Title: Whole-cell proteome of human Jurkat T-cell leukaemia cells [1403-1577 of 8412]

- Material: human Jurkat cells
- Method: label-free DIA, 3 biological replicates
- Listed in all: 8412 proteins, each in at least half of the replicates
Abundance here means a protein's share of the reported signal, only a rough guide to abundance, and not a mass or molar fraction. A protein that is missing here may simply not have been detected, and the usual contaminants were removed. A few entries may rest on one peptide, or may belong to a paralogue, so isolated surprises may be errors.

{"gene": "PEF1", "protein id": "Q9UBV8", "description": "Peflin", "amount (%)": 0.011}
{"gene": "GNL1", "protein id": "P36915", "description": "Guanine nucleotide-binding protein-like 1", "amount (%)": 0.011}
{"gene": "TPR", "protein id": "P12270", "description": "Nucleoprotein TPR", "amount (%)": 0.011}
{"gene": "CPSF7", "protein id": "Q8N684", "description": "Cleavage and polyadenylation specificity factor subunit 7", "amount (%)": 0.011}
{"gene": "TMCO1", "protein id": "Q9UM00", "description": "Calcium load-activated calcium channel", "amount (%)": 0.011}
{"gene": "NUP153", "protein id": "P49790", "description": "Nuclear pore complex protein Nup153", "amount (%)": 0.011}
{"gene": "PRPF3", "protein id": "O43395", "description": "U4/U6 small nuclear ribonucleoprotein Prp3", "amount (%)": 0.011}
{"gene": "PSMD12", "protein id": "O00232", "description": "26S proteasome non-ATPase regulatory subunit 12", "amount (%)": 0.011}
{"gene": "HDDC2", "protein id": "Q7Z4H3", "description": "5'-deoxynucleotidase HDDC2", "amount (%)": 0.011}
{"gene": "SEC61A1", "protein id": "P61619", "description": "Protein transport protein Sec61 subunit alpha isoform 1", "amount (%)": 0.011}
{"gene": "UFM1", "protein id": "P61960", "description": "Ubiquitin-fold modifier 1", "amount (%)": 0.011}
{"gene": "LAMTOR5", "protein id": "O43504", "description": "Ragulator complex protein LAMTOR5", "amount (%)": 0.011}
{"gene": "UTP18", "protein id": "Q9Y5J1", "description": "U3 small nucleolar RNA-associated protein 18 homolog", "amount (%)": 0.011}
{"gene": "POLR1G", "protein id": "O15446", "description": "DNA-directed RNA polymerase I subunit RPA34", "amount (%)": 0.011}
{"gene": "PAF1", "protein id": "Q8N7H5", "description": "RNA polymerase II-associated factor 1 homolog", "amount (%)": 0.011}
{"gene": "LUC7L3", "protein id": "O95232", "description": "Luc7-like protein 3", "amount (%)": 0.011}
{"gene": "PNPT1", "protein id": "Q8TCS8", "description": "Polyribonucleotide nucleotidyltransferase 1, mitochondrial", "amount (%)": 0.011}
{"gene": "RNF126", "protein id": "Q9BV68", "description": "E3 ubiquitin-protein ligase RNF126", "amount (%)": 0.011}
{"gene": "DERPC", "protein id": "P0CG12", "description": "Decreased expression in renal and prostate cancer protein", "amount (%)": 0.011}
{"gene": "MAP4K4", "protein id": "O95819", "description": "Mitogen-activated protein kinase kinase kinase kinase 4", "amount (%)": 0.011}
{"gene": "EXOSC10", "protein id": "Q01780", "description": "Exosome complex component 10", "amount (%)": 0.011}
{"gene": "GINS2", "protein id": "Q9Y248", "description": "DNA replication complex GINS protein PSF2", "amount (%)": 0.011}
{"gene": "PPP5C", "protein id": "P53041", "description": "Serine/threonine-protein phosphatase 5", "amount (%)": 0.011}
{"gene": "MRPL20", "protein id": "Q9BYC9", "description": "Large ribosomal subunit protein bL20m", "amount (%)": 0.011}
{"gene": "HUWE1", "protein id": "Q7Z6Z7", "description": "E3 ubiquitin-protein ligase HUWE1", "amount (%)": 0.011}
{"gene": "XYLB", "protein id": "O75191", "description": "Xylulose kinase", "amount (%)": 0.011}
{"gene": "DKC1", "protein id": "O60832", "description": "H/ACA ribonucleoprotein complex subunit DKC1", "amount (%)": 0.011}
{"gene": "DSTN", "protein id": "P60981", "description": "Destrin", "amount (%)": 0.011}
{"gene": "ETHE1", "protein id": "O95571", "description": "Persulfide dioxygenase ETHE1, mitochondrial", "amount (%)": 0.011}
{"gene": "ARL3", "protein id": "P36405", "description": "ADP-ribosylation factor-like protein 3", "amount (%)": 0.011}
{"gene": "STK24", "protein id": "B4DR80", "description": "Serine/threonine-protein kinase 24", "amount (%)": 0.011}
{"gene": "PRPF39", "protein id": "Q86UA1", "description": "Pre-mRNA-processing factor 39", "amount (%)": 0.011}
{"gene": "UQCRH", "protein id": "P07919", "description": "Cytochrome b-c1 complex subunit 6, mitochondrial", "amount (%)": 0.011}
{"gene": "VTA1", "protein id": "Q9NP79", "description": "Vacuolar protein sorting-associated protein VTA1 homolog", "amount (%)": 0.011}
{"gene": "GNAS", "protein id": "P63092", "description": "Guanine nucleotide-binding protein G(s) subunit alpha isoforms short", "amount (%)": 0.011}
{"gene": "PSMG1", "protein id": "O95456", "description": "Proteasome assembly chaperone 1", "amount (%)": 0.011}
{"gene": "DNAJC11", "protein id": "Q9NVH1", "description": "DnaJ homolog subfamily C member 11", "amount (%)": 0.011}
{"gene": "TOMM7", "protein id": "Q9P0U1", "description": "Mitochondrial import receptor subunit TOM7 homolog", "amount (%)": 0.011}
{"gene": "PPME1", "protein id": "Q9Y570", "description": "Protein phosphatase methylesterase 1", "amount (%)": 0.011}
{"gene": "NCAPD2", "protein id": "Q15021", "description": "Condensin complex subunit 1", "amount (%)": 0.011}
{"gene": "CHLSN", "protein id": "Q9BRJ6", "description": "Protein cholesin", "amount (%)": 0.011}
{"gene": "CDK2", "protein id": "P24941", "description": "Cyclin-dependent kinase 2", "amount (%)": 0.011}
{"gene": "SEC23B", "protein id": "Q15437", "description": "Protein transport protein Sec23B", "amount (%)": 0.011}
{"gene": "SMARCE1", "protein id": "Q969G3", "description": "SWI/SNF-related matrix-associated actin-dependent regulator of chromatin subfamily E member 1", "amount (%)": 0.011}
{"gene": "SEC22B", "protein id": "O75396", "description": "Vesicle-trafficking protein SEC22b", "amount (%)": 0.011}
{"gene": "NUP210", "protein id": "Q8TEM1", "description": "Nuclear pore membrane glycoprotein 210", "amount (%)": 0.011}
{"gene": "MRPS23", "protein id": "Q9Y3D9", "description": "Small ribosomal subunit protein mS23", "amount (%)": 0.011}
{"gene": "PHOX2B", "protein id": "Q99453", "description": "Paired mesoderm homeobox protein 2B", "amount (%)": 0.011}
{"gene": "STRN4", "protein id": "Q9NRL3", "description": "Striatin-4", "amount (%)": 0.011}
{"gene": "ABCF1", "protein id": "Q8NE71", "description": "ATP-binding cassette sub-family F member 1", "amount (%)": 0.01}
{"gene": "UBL5", "protein id": "Q9BZL1", "description": "Ubiquitin-like protein 5", "amount (%)": 0.01}
{"gene": "ANXA2", "protein id": "P07355", "description": "Annexin A2", "amount (%)": 0.01}
{"gene": "MLEC", "protein id": "Q14165", "description": "Malectin", "amount (%)": 0.01}
{"gene": "DHPS", "protein id": "P49366", "description": "Deoxyhypusine synthase", "amount (%)": 0.01}
{"gene": "FEZ2", "protein id": "Q9UHY8", "description": "Fasciculation and elongation protein zeta-2", "amount (%)": 0.01}
{"gene": "RFC3", "protein id": "P40938", "description": "Replication factor C subunit 3", "amount (%)": 0.01}
{"gene": "TM9SF3", "protein id": "Q9HD45", "description": "Transmembrane 9 superfamily member 3", "amount (%)": 0.01}
{"gene": "RABEPK", "protein id": "Q7Z6M1", "description": "Rab9 effector protein with kelch motifs", "amount (%)": 0.01}
{"gene": "WDR18", "protein id": "Q9BV38", "description": "WD repeat-containing protein 18", "amount (%)": 0.01}
{"gene": "MRPS27", "protein id": "Q92552", "description": "Small ribosomal subunit protein mS27", "amount (%)": 0.01}
{"gene": "PSMD4", "protein id": "P55036", "description": "26S proteasome non-ATPase regulatory subunit 4", "amount (%)": 0.01}
{"gene": "SLC25A26", "protein id": "Q70HW3", "description": "Mitochondrial S-adenosylmethionine carrier protein", "amount (%)": 0.01}
{"gene": "TACC1", "protein id": "O75410", "description": "Transforming acidic coiled-coil-containing protein 1", "amount (%)": 0.01}
{"gene": "AP1M1", "protein id": "Q9BXS5", "description": "AP-1 complex subunit mu-1", "amount (%)": 0.01}
{"gene": "VARS1", "protein id": "P26640", "description": "Valine--tRNA ligase", "amount (%)": 0.01}
{"gene": "VPS25", "protein id": "Q9BRG1", "description": "Vacuolar protein-sorting-associated protein 25", "amount (%)": 0.01}
{"gene": "MOGS", "protein id": "Q13724", "description": "Mannosyl-oligosaccharide glucosidase", "amount (%)": 0.01}
{"gene": "USP11", "protein id": "P51784", "description": "Ubiquitin carboxyl-terminal hydrolase 11", "amount (%)": 0.01}
{"gene": "SNW1", "protein id": "Q13573", "description": "SNW domain-containing protein 1", "amount (%)": 0.01}
{"gene": "AP2S1", "protein id": "P53680", "description": "AP-2 complex subunit sigma", "amount (%)": 0.01}
{"gene": "PGM1", "protein id": "P36871", "description": "Phosphoglucomutase-1", "amount (%)": 0.01}
{"gene": "ALDH2", "protein id": "P05091", "description": "Aldehyde dehydrogenase, mitochondrial", "amount (%)": 0.01}
{"gene": "FIP1L1", "protein id": "Q6UN15", "description": "Pre-mRNA 3'-end-processing factor FIP1", "amount (%)": 0.01}
{"gene": "DNPH1", "protein id": "O43598", "description": "5-hydroxymethyl-dUMP N-hydrolase", "amount (%)": 0.01}
{"gene": "EIF3J", "protein id": "O75822", "description": "Eukaryotic translation initiation factor 3 subunit J", "amount (%)": 0.01}
{"gene": "PDHA1", "protein id": "P08559", "description": "Pyruvate dehydrogenase E1 component subunit alpha, somatic form, mitochondrial", "amount (%)": 0.01}
{"gene": "ELAC2", "protein id": "Q9BQ52", "description": "Zinc phosphodiesterase ELAC protein 2", "amount (%)": 0.01}
{"gene": "DHX30", "protein id": "Q7L2E3", "description": "ATP-dependent RNA helicase DHX30", "amount (%)": 0.01}
{"gene": "RRP15", "protein id": "Q9Y3B9", "description": "RRP15-like protein", "amount (%)": 0.01}
{"gene": "UMPS", "protein id": "P11172", "description": "Uridine 5'-monophosphate synthase", "amount (%)": 0.01}
{"gene": "PDHB", "protein id": "P11177", "description": "Pyruvate dehydrogenase E1 component subunit beta, mitochondrial", "amount (%)": 0.01}
{"gene": "UFC1", "protein id": "Q9Y3C8", "description": "Ubiquitin-fold modifier-conjugating enzyme 1", "amount (%)": 0.01}
{"gene": "TRA2A", "protein id": "Q13595", "description": "Transformer-2 protein homolog alpha", "amount (%)": 0.01}
{"gene": "SIN3A", "protein id": "Q96ST3", "description": "Paired amphipathic helix protein Sin3a", "amount (%)": 0.01}
{"gene": "HDLBP", "protein id": "A0A024R4E5", "description": "High density lipoprotein binding protein (Vigilin), isoform CRA_a", "amount (%)": 0.01}
{"gene": "PMVK", "protein id": "Q15126", "description": "Phosphomevalonate kinase", "amount (%)": 0.01}
{"gene": "NOMO3/NOMO2", "protein id": "P69849", "description": "BOS complex subunit NOMO3", "amount (%)": 0.01}
{"gene": "DDX19A", "protein id": "Q9NUU7", "description": "ATP-dependent RNA helicase DDX19A", "amount (%)": 0.01}
{"gene": "RHOA", "protein id": "P61586", "description": "Transforming protein RhoA", "amount (%)": 0.01}
{"gene": "RAB11FIP1", "protein id": "Q6WKZ4", "description": "Rab11 family-interacting protein 1", "amount (%)": 0.01}
{"gene": "NUP160", "protein id": "Q12769", "description": "Nuclear pore complex protein Nup160", "amount (%)": 0.01}
{"gene": "HMOX2", "protein id": "P30519", "description": "Heme oxygenase 2", "amount (%)": 0.01}
{"gene": "MAP1A", "protein id": "E9PGC8", "description": "Microtubule-associated protein 1A", "amount (%)": 0.01}
{"gene": "FLII", "protein id": "Q13045", "description": "Protein flightless-1 homolog", "amount (%)": 0.01}
{"gene": "EBP", "protein id": "Q15125", "description": "3-beta-hydroxysteroid-Delta(8),Delta(7)-isomerase", "amount (%)": 0.01}
{"gene": "RNPEP", "protein id": "Q9H4A4", "description": "Aminopeptidase B", "amount (%)": 0.01}
{"gene": "SRSF5", "protein id": "Q13243", "description": "Serine/arginine-rich splicing factor 5", "amount (%)": 0.01}
{"gene": "MT2A", "protein id": "P02795", "description": "Metallothionein-2", "amount (%)": 0.01}
{"gene": "UBR5", "protein id": "O95071", "description": "E3 ubiquitin-protein ligase UBR5", "amount (%)": 0.01}
{"gene": "UCHL3", "protein id": "P15374", "description": "Ubiquitin carboxyl-terminal hydrolase isozyme L3", "amount (%)": 0.01}
{"gene": "TMEM43", "protein id": "Q9BTV4", "description": "Transmembrane protein 43", "amount (%)": 0.01}
{"gene": "RNASEH2B", "protein id": "Q5TBB1", "description": "Ribonuclease H2 subunit B", "amount (%)": 0.01}
{"gene": "ZPR1", "protein id": "O75312", "description": "Zinc finger protein ZPR1", "amount (%)": 0.01}
{"gene": "CWF19L1", "protein id": "Q69YN2", "description": "CWF19-like protein 1", "amount (%)": 0.01}
{"gene": "PPIG", "protein id": "Q13427", "description": "Peptidyl-prolyl cis-trans isomerase G", "amount (%)": 0.01}
{"gene": "HMBS", "protein id": "P08397", "description": "Porphobilinogen deaminase", "amount (%)": 0.01}
{"gene": "CENPF", "protein id": "P49454", "description": "Centromere protein F", "amount (%)": 0.01}
{"gene": "PHOX2A", "protein id": "O14813", "description": "Paired mesoderm homeobox protein 2A", "amount (%)": 0.01}
{"gene": "SEC11A", "protein id": "P67812", "description": "Signal peptidase complex catalytic subunit SEC11A", "amount (%)": 0.01}
{"gene": "FANCI", "protein id": "Q9NVI1", "description": "Fanconi anemia group I protein", "amount (%)": 0.01}
{"gene": "SRPRB", "protein id": "Q9Y5M8", "description": "Signal recognition particle receptor subunit beta", "amount (%)": 0.01}
{"gene": "CNP", "protein id": "P09543", "description": "2',3'-cyclic-nucleotide 3'-phosphodiesterase", "amount (%)": 0.01}
{"gene": "PMM2", "protein id": "O15305", "description": "Phosphomannomutase 2", "amount (%)": 0.01}
{"gene": "RRP1B", "protein id": "Q14684", "description": "Ribosomal RNA processing protein 1 homolog B", "amount (%)": 0.0099}
{"gene": "HSDL2", "protein id": "Q6YN16", "description": "Hydroxysteroid dehydrogenase-like protein 2", "amount (%)": 0.0099}
{"gene": "GALK1", "protein id": "P51570", "description": "Galactokinase", "amount (%)": 0.0099}
{"gene": "PRKAR1A", "protein id": "P10644", "description": "cAMP-dependent protein kinase type I-alpha regulatory subunit", "amount (%)": 0.0099}
{"gene": "UBXN1", "protein id": "Q04323", "description": "UBX domain-containing protein 1", "amount (%)": 0.0099}
{"gene": "NUP133", "protein id": "Q8WUM0", "description": "Nuclear pore complex protein Nup133", "amount (%)": 0.0099}
{"gene": "NUP58", "protein id": "Q9BVL2", "description": "Nucleoporin p58/p45", "amount (%)": 0.0099}
{"gene": "TBCD", "protein id": "Q9BTW9", "description": "Tubulin-specific chaperone D", "amount (%)": 0.0099}
{"gene": "SEC13", "protein id": "P55735", "description": "Protein SEC13 homolog", "amount (%)": 0.0098}
{"gene": "CAT", "protein id": "P04040", "description": "Catalase", "amount (%)": 0.0098}
{"gene": "DCP1A", "protein id": "Q9NPI6", "description": "mRNA-decapping enzyme 1A", "amount (%)": 0.0098}
{"gene": "CHERP", "protein id": "Q8IWX8", "description": "Calcium homeostasis endoplasmic reticulum protein", "amount (%)": 0.0098}
{"gene": "IGF2BP3", "protein id": "O00425", "description": "Insulin-like growth factor 2 mRNA-binding protein 3", "amount (%)": 0.0098}
{"gene": "IPO7", "protein id": "O95373", "description": "Importin-7", "amount (%)": 0.0098}
{"gene": "SEC31A", "protein id": "O94979", "description": "Protein transport protein Sec31A", "amount (%)": 0.0098}
{"gene": "GDI1", "protein id": "P31150", "description": "Rab GDP dissociation inhibitor alpha", "amount (%)": 0.0098}
{"gene": "HDAC1", "protein id": "Q13547", "description": "Histone deacetylase 1", "amount (%)": 0.0098}
{"gene": "RDH11", "protein id": "Q8TC12", "description": "Retinol dehydrogenase 11", "amount (%)": 0.0098}
{"gene": "VPS26A", "protein id": "O75436", "description": "Vacuolar protein sorting-associated protein 26A", "amount (%)": 0.0098}
{"gene": "MTA1", "protein id": "Q13330", "description": "Metastasis-associated protein MTA1", "amount (%)": 0.0098}
{"gene": "WDR74", "protein id": "Q6RFH5", "description": "WD repeat-containing protein 74", "amount (%)": 0.0097}
{"gene": "DLAT", "protein id": "P10515", "description": "Dihydrolipoyllysine-residue acetyltransferase component of pyruvate dehydrogenase complex, mitochondrial", "amount (%)": 0.0097}
{"gene": "NDUFV1", "protein id": "P49821", "description": "NADH dehydrogenase [ubiquinone] flavoprotein 1, mitochondrial", "amount (%)": 0.0097}
{"gene": "PELO", "protein id": "Q9BRX2", "description": "Protein pelota homolog", "amount (%)": 0.0097}
{"gene": "LYPLA2", "protein id": "O95372", "description": "Acyl-protein thioesterase 2", "amount (%)": 0.0097}
{"gene": "HINT2", "protein id": "Q9BX68", "description": "Adenosine 5'-monophosphoramidase HINT2", "amount (%)": 0.0097}
{"gene": "UCK2", "protein id": "Q9BZX2", "description": "Uridine-cytidine kinase 2", "amount (%)": 0.0097}
{"gene": "COX7C", "protein id": "P15954", "description": "Cytochrome c oxidase subunit 7C, mitochondrial", "amount (%)": 0.0097}
{"gene": "NDUFS1", "protein id": "P28331", "description": "NADH-ubiquinone oxidoreductase 75 kDa subunit, mitochondrial", "amount (%)": 0.0097}
{"gene": "CLIC4", "protein id": "Q9Y696", "description": "Chloride intracellular channel protein 4", "amount (%)": 0.0097}
{"gene": "THOP1", "protein id": "P52888", "description": "Thimet oligopeptidase", "amount (%)": 0.0097}
{"gene": "ARGLU1", "protein id": "Q9NWB6", "description": "Arginine and glutamate-rich protein 1", "amount (%)": 0.0097}
{"gene": "PRKACB", "protein id": "P22694", "description": "cAMP-dependent protein kinase catalytic subunit beta", "amount (%)": 0.0097}
{"gene": "BCAP31", "protein id": "P51572", "description": "B-cell receptor-associated protein 31", "amount (%)": 0.0096}
{"gene": "STX7", "protein id": "O15400", "description": "Syntaxin-7", "amount (%)": 0.0096}
{"gene": "CRYZ", "protein id": "Q08257", "description": "Quinone oxidoreductase", "amount (%)": 0.0096}
{"gene": "TBC1D7", "protein id": "Q9P0N9", "description": "TBC1 domain family member 7", "amount (%)": 0.0096}
{"gene": "DPF2", "protein id": "Q92785", "description": "Zinc finger protein ubi-d4", "amount (%)": 0.0096}
{"gene": "SLC7A1", "protein id": "P30825", "description": "High affinity cationic amino acid transporter 1", "amount (%)": 0.0096}
{"gene": "SF3A2", "protein id": "Q15428", "description": "Splicing factor 3A subunit 2", "amount (%)": 0.0096}
{"gene": "POLR2B", "protein id": "P30876", "description": "DNA-directed RNA polymerase II subunit RPB2", "amount (%)": 0.0096}
{"gene": "RER1", "protein id": "O15258", "description": "Protein RER1", "amount (%)": 0.0096}
{"gene": "MYCBP", "protein id": "Q99417", "description": "c-Myc-binding protein", "amount (%)": 0.0096}
{"gene": "NPEPPS", "protein id": "P55786", "description": "Puromycin-sensitive aminopeptidase", "amount (%)": 0.0096}
{"gene": "COPG2", "protein id": "Q9UBF2", "description": "Coatomer subunit gamma-2", "amount (%)": 0.0096}
{"gene": "CWC15", "protein id": "Q9P013", "description": "Spliceosome-associated protein CWC15 homolog", "amount (%)": 0.0096}
{"gene": "KDM1A", "protein id": "O60341", "description": "Lysine-specific histone demethylase 1A", "amount (%)": 0.0096}
{"gene": "RRP1", "protein id": "P56182", "description": "Ribosomal RNA processing protein 1 homolog A", "amount (%)": 0.0096}
{"gene": "PREP", "protein id": "P48147", "description": "Prolyl endopeptidase", "amount (%)": 0.0096}
{"gene": "GGH", "protein id": "Q92820", "description": "Gamma-glutamyl hydrolase", "amount (%)": 0.0096}
{"gene": "UQCRQ", "protein id": "O14949", "description": "Cytochrome b-c1 complex subunit 8", "amount (%)": 0.0096}
{"gene": "CD47", "protein id": "Q08722", "description": "Leukocyte surface antigen CD47", "amount (%)": 0.0095}
{"gene": "PLCG1", "protein id": "P19174", "description": "1-phosphatidylinositol 4,5-bisphosphate phosphodiesterase gamma-1", "amount (%)": 0.0095}
{"gene": "DPM3", "protein id": "Q9P2X0", "description": "Dolichol-phosphate mannosyltransferase subunit 3", "amount (%)": 0.0095}
{"gene": "RAB21", "protein id": "Q9UL25", "description": "Ras-related protein Rab-21", "amount (%)": 0.0095}
{"gene": "PPAT", "protein id": "Q06203", "description": "Amidophosphoribosyltransferase", "amount (%)": 0.0095}
{"gene": "ACAD9", "protein id": "Q9H845", "description": "Complex I assembly factor ACAD9, mitochondrial", "amount (%)": 0.0095}
{"gene": "MAD2L1", "protein id": "Q13257", "description": "Mitotic spindle assembly checkpoint protein MAD2A", "amount (%)": 0.0095}
{"gene": "NAA10", "protein id": "P41227", "description": "N-alpha-acetyltransferase 10", "amount (%)": 0.0095}
{"gene": "RNF40", "protein id": "O75150", "description": "E3 ubiquitin-protein ligase BRE1B", "amount (%)": 0.0095}
{"gene": "KIF11", "protein id": "P52732", "description": "Kinesin-like protein KIF11", "amount (%)": 0.0095}
{"gene": "AK3", "protein id": "Q9UIJ7", "description": "GTP:AMP phosphotransferase AK3, mitochondrial", "amount (%)": 0.0094}